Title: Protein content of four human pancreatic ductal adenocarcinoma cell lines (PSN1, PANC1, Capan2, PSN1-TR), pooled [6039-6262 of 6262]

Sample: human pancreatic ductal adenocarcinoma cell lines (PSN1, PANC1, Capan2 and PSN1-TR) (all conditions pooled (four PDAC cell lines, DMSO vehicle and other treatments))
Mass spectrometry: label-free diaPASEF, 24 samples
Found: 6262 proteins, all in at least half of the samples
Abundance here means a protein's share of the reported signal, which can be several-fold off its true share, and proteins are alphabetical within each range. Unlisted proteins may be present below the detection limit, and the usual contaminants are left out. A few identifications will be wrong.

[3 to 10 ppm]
ABCC5 (ATP-binding cassette sub-family C member 5)
ABCD4 (Lysosomal cobalamin transporter ABCD4)
ABLIM3 (Actin-binding LIM protein 3)
ABO (Histo-blood group ABO system transferase)
ABTB1 (Ankyrin repeat and BTB/POZ domain-containing protein 1)
ACD (Adrenocortical dysplasia protein homolog)
ACYP2 (Acylphosphatase-2)
AHCYL2 (Adenosylhomocysteinase 3)
AHDC1 (Transcription factor Gibbin)
AIG1 (Androgen-induced gene 1 protein)
AKT3 (RAC-gamma serine/threonine-protein kinase)
ALKBH8 (tRNA (carboxymethyluridine(34)-5-O)-methyltransferase ALKBH8)
ANGEL1 (Protein angel homolog 1)
ANKRD16 (Ankyrin repeat domain-containing protein 16)
ANKRD54 (Ankyrin repeat domain-containing protein 54)
APBA3 (Amyloid-beta A4 precursor protein-binding family A member 3)
APBB1 (Amyloid beta precursor protein binding family B member 1)
ARAP3 (Arf-GAP with Rho-GAP domain, ANK repeat and PH domain-containing protein 3)
ARL4C (ADP-ribosylation factor-like protein 4C)
ARMCX5 (Armadillo repeat-containing X-linked protein 5)
ASXL2 (Putative Polycomb group protein ASXL2)
ATP11B (Phospholipid-transporting ATPase IF)
ATP5ME (ATP synthase F(0) complex subunit e, mitochondrial)
ATXN7L3 (Ataxin-7-like protein 3)
BRMS1 (Breast cancer metastasis-suppressor 1)
C18orf21 (UPF0711 protein C18orf21)
C2CD3 (C2 domain-containing protein 3)
C7orf25 (UPF0415 protein C7orf25)
CAMK1 (Calcium/calmodulin-dependent protein kinase type 1)
CCDC127 (Coiled-coil domain-containing protein 127)
CCNB2 (G2/mitotic-specific cyclin-B2)
CCNT2 (Cyclin-T2)
CENPE (Centromere-associated protein E)
CHD6 (Chromodomain-helicase-DNA-binding protein 6)
CIR1 (Corepressor interacting with RBPJ 1)
CITED2 (Cbp/p300-interacting transactivator 2)
CLCN5 (H(+)/Cl(-) exchange transporter 5)
CLK2 (Dual specificity protein kinase CLK2)
CLSPN (Claspin)
CLU (Clusterin)
CRCP (DNA-directed RNA polymerase III subunit RPC9)
CROCC (Rootletin)
CSRP2 (Cysteine and glycine-rich protein 2)
CSTF2T (Cleavage stimulation factor subunit 2 tau variant)
DAAM1 (Disheveled-associated activator of morphogenesis 1)
DDX28 (Probable ATP-dependent RNA helicase DDX28)
DGKQ (Diacylglycerol kinase theta)
DPH6 (Diphthine--ammonia ligase)
DSCC1 (Sister chromatid cohesion protein DCC1)
EEIG1 (Early estrogen-induced gene 1 protein)
EHD3 (EH domain-containing protein 3)
EI24 (Etoposide-induced protein 2.4 homolog)
EMB (Embigin)
ENC1 (Ectoderm-neural cortex protein 1)
EPC2 (Enhancer of polycomb homolog 2)
EXTL2 (Exostosin-like 2)
F2R (Proteinase-activated receptor 1)
FADS3 (Fatty acid desaturase 3)
FAM222B (Protein FAM222B)
FAM234B (Protein FAM234B)
FAM241A (Uncharacterized protein FAM241A)
FAM89B (Leucine repeat adapter protein 25)
FAR2 (Fatty acyl-CoA reductase 2)
FBXL6 (F-box/LRR-repeat protein 6)
FCGRT (IgG receptor FcRn large subunit p51)
FGD4 (FYVE, RhoGEF and PH domain-containing protein 4)
FLCN (Folliculin)
FLYWCH1 (FLYWCH-type zinc finger-containing protein 1)
FOXJ3 (Forkhead box protein J3)
GABPB2 (GA-binding protein subunit beta-2)
GATA6 (Transcription factor GATA-6)
GMPR (GMP reductase 1)
GNAI1 (Guanine nucleotide-binding protein G(i) subunit alpha-1)
GORAB (RAB6-interacting golgin)
GPBP1L1 (Vasculin-like protein 1)
HAUS4 (HAUS augmin-like complex subunit 4)
HAUS8 (HAUS augmin-like complex subunit 8)
HECA (Headcase protein homolog)
HJURP (Holliday junction recognition protein)
HLCS (Biotin--protein ligase)
HSDL1 (Inactive hydroxysteroid dehydrogenase-like protein 1)
IFRD2 (Interferon-related developmental regulator 2)
IKBKE (Inhibitor of nuclear factor kappa-B kinase subunit epsilon)
ING1 (Inhibitor of growth protein 1)
ING5 (Inhibitor of growth protein 5)
IPMK (Inositol polyphosphate multikinase)
KIAA0319L (Dyslexia-associated protein KIAA0319-like protein)
KLF16 (Krueppel-like factor 16)
LENG9 (Leukocyte receptor cluster member 9)
LTBR (Tumor necrosis factor receptor superfamily member 3)
MAGI3 (Membrane-associated guanylate kinase, WW and PDZ domain-containing protein 3)
MAP3K1 (Mitogen-activated protein kinase kinase kinase 1)
MAP3K5 (Mitogen-activated protein kinase kinase kinase 5)
MBIP (MAP3K12-binding inhibitory protein 1)
MED30 (Mediator of RNA polymerase II transcription subunit 30)
MEIS2 (Homeobox protein Meis2)
METTL18 (Histidine protein methyltransferase 1 homolog)
METTL26 (Methyltransferase-like 26)
MICALL2 (MICAL-like protein 2)
MINDY1 (Ubiquitin carboxyl-terminal hydrolase MINDY-1)
MINK1 (Misshapen-like kinase 1)
MLX (Max-like protein X)
MTRF1L (Peptide chain release factor 1-like, mitochondrial)
NAA20 (N-alpha-acetyltransferase 20)
NCK2 (Cytoplasmic protein NCK2)
NCSTN (Nicastrin)
NDUFB6 (NADH dehydrogenase [ubiquinone] 1 beta subcomplex subunit 6)
NEK4 (Serine/threonine-protein kinase Nek4)
NR2C2 (Nuclear receptor subfamily 2 group C member 2)
NRDE2 (Nuclear exosome regulator NRDE2)
NSD1 (Histone-lysine N-methyltransferase, H3 lysine-36 specific)
NSMCE4A (Non-structural maintenance of chromosomes element 4 homolog A)
NSUN6 (tRNA (cytosine(72)-C(5))-methyltransferase NSUN6)
NTAN1 (Protein N-terminal asparagine amidohydrolase)
NUDT8 (Mitochondrial coenzyme A diphosphatase NUDT8)
OTUB2 (Ubiquitin thioesterase OTUB2)
PALD1 (Paladin)
PALLD (Palladin)
PAXIP1 (PAX-interacting protein 1)
PDF (Peptide deformylase, mitochondrial)
PEX1 (Peroxisomal ATPase PEX1)
PEX6 (Peroxisomal ATPase PEX6)
PHC1 (Polyhomeotic-like protein 1)
PIEZO1 (Piezo-type mechanosensitive ion channel component 1)
PJA2 (E3 ubiquitin-protein ligase Praja-2)
POGK (Pogo transposable element with KRAB domain)
POLB (DNA polymerase beta)
POLR2G (DNA-directed RNA polymerase II subunit RPB7)
POMT1 (Protein O-mannosyl-transferase 1)
PPP2R2D (Serine/threonine-protein phosphatase 2A 55 kDa regulatory subunit B delta isoform)
PPP3CB (Serine/threonine-protein phosphatase 2B catalytic subunit beta isoform)
PRKRIP1 (PRKR-interacting protein 1)
PROCR (Endothelial protein C receptor)
PRR3 (Proline-rich protein 3)
PTPN13 (Tyrosine-protein phosphatase non-receptor type 13)
R3HDM1 (R3H domain-containing protein 1)
R3HDM2 (R3H domain-containing protein 2)
RAB38 (Ras-related protein Rab-38)
RALGAPA2 (Ral GTPase-activating protein subunit alpha-2)
RALYL (RNA-binding Raly-like protein)
RANGRF (Ran guanine nucleotide release factor)
RC3H2 (Roquin-2)
RGPD5 (RANBP2-like and GRIP domain-containing protein 5/6)
RIN3 (Ras and Rab interactor 3)
RNF13 (E3 ubiquitin-protein ligase RNF13)
RPGR (X-linked retinitis pigmentosa GTPase regulator)
RSPRY1 (RING finger and SPRY domain-containing protein 1)
SCNM1 (Sodium channel modifier 1)
SDC1 (Syndecan-1)
SDC2 (Syndecan-2)
SELENOS (Selenoprotein S)
SGO1 (Shugoshin 1)
SIAE (Sialate O-acetylesterase)
SIPA1 (Signal-induced proliferation-associated protein 1)
SKA3 (Spindle and kinetochore-associated protein 3)
SLC25A25 (Mitochondrial adenyl nucleotide antiporter SLC25A25)
SLC66A2 (Solute carrier family 66 member 2)
SLFN13 (Schlafen family member 13)
SLX4IP (Protein SLX4IP)
SMOX (Spermine oxidase)
SMPD2 (Sphingomyelin phosphodiesterase 2)
SMYD4 (Protein-lysine N-methyltransferase SMYD4)
SP140L (Nuclear body protein SP140-like protein)
SPATA2 (Spermatogenesis-associated protein 2)
SPRED1 (Sprouty-related, EVH1 domain-containing protein 1)
SSBP2 (Single-stranded DNA-binding protein 2)
SSBP3 (Single-stranded DNA-binding protein 3)
STK25 (Serine/threonine-protein kinase 25)
STX17 (Syntaxin-17)
STX2 (Syntaxin-2)
TAPT1 (Transmembrane anterior posterior transformation protein 1 homolog)
TBC1D12 (TBC1 domain family member 12)
TBC1D17 (TBC1 domain family member 17)
TBX15 (T-box transcription factor TBX15)
TCF25 (Ribosome quality control complex subunit TCF25)
TEX2 (Testis-expressed protein 2)
TJAP1 (Tight junction-associated protein 1)
TMCC3 (Transmembrane and coiled-coil domain protein 3)
TMEM59 (Transmembrane protein 59)
TNFRSF21 (Tumor necrosis factor receptor superfamily member 21)
TRAPPC5 (Trafficking protein particle complex subunit 5)
TRIM27 (Zinc finger protein RFP)
TRPC4AP (Short transient receptor potential channel 4-associated protein)
TTC3 (E3 ubiquitin-protein ligase TTC3)
TUBGCP5 (Gamma-tubulin complex component 5)
TYSND1 (Peroxisomal leader peptide-processing protease)
UBE3B (Ubiquitin-protein ligase E3B)
UQCC6 (Ubiquinol-cytochrome c reductase complex assembly factor 6)
USP1 (Ubiquitin carboxyl-terminal hydrolase 1)
USP38 (Ubiquitin carboxyl-terminal hydrolase 38)
VCF1 (Protein VCF1)
VCPKMT (Protein N-lysine methyltransferase METTL21D)
WDFY3 (WD repeat and FYVE domain-containing protein 3)
YIPF5 (Protein YIPF5)
ZBTB1 (Zinc finger and BTB domain-containing protein 1)
ZBTB11 (Zinc finger and BTB domain-containing protein 11)
ZC3H12A (Endoribonuclease ZC3H12A)
ZCCHC7 (Zinc finger CCHC domain-containing protein 7)
ZDHHC13 (Palmitoyltransferase ZDHHC13)
ZDHHC20 (Palmitoyltransferase ZDHHC20)
ZFAND5 (AN1-type zinc finger protein 5)
ZHX1 (Zinc fingers and homeoboxes protein 1)
ZKSCAN4 (Zinc finger protein with KRAB and SCAN domains 4)
ZKSCAN8 (Zinc finger protein with KRAB and SCAN domains 8)
ZNF143 (Zinc finger protein 143)
ZNF618 (Zinc finger protein 618)

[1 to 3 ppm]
CBX6 (Chromobox protein homolog 6)
CFAP298 (Cilia- and flagella-associated protein 298)
CKAP2L (Cytoskeleton-associated protein 2-like)
FAAP100 (Fanconi anemia core complex-associated protein 100)
GCSH (Glycine cleavage system H protein, mitochondrial)
INO80B (INO80 complex subunit B)
MITF (Microphthalmia-associated transcription factor)
NKAPD1 (Uncharacterized protein NKAPD1)
PATZ1 (POZ-, AT hook-, and zinc finger-containing protein 1)
PPDPF (Pancreatic progenitor cell differentiation and proliferation factor)
RASSF8 (Ras association domain-containing protein 8)
RFXAP (Regulatory factor X-associated protein)
SCAPER (S phase cyclin A-associated protein in the endoplasmic reticulum)
STIM2 (Stromal interaction molecule 2)
UBE2E2 (Ubiquitin-conjugating enzyme E2 E2)
ZCRB1 (Zinc finger CCHC-type and RNA-binding motif-containing protein 1)
ZNF703 (Zinc finger protein 703)

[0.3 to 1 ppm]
SECISBP2 (Selenocysteine insertion sequence-binding protein 2)